== CBR4, 3-oxoacyl-[acyl-carrier-protein] reductase in Bos taurus [A4IFA7] ==

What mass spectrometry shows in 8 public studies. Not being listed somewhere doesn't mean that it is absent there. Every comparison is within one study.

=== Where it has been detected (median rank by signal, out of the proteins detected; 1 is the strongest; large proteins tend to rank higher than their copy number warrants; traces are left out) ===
- kidney [#800 of 5200 (1 study)]
- sperm [#1000 of 2500 (1 study)]
- rumen epithelium [#1200 of 3000 (1 study)]
- arcuate nucleus [#1600 of 4300 (1 study)]
- anterior pituitary [#1800 of 3800 (1 study)]
- myoblasts [#2800 of 4800 (1 study)]
- testis [#2800 of 4400 (1 study)]

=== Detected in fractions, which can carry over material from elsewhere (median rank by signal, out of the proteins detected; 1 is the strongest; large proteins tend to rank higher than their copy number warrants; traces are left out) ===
- heart, mitochondria [#240 of 3500 (1 study)]

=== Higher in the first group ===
- conventional differentiation medium vs undifferentiated myoblasts in myoblast medium, in primary bovine myoblast lines derived from skeletal muscle and expanded in culture: 1.6-fold (n=2)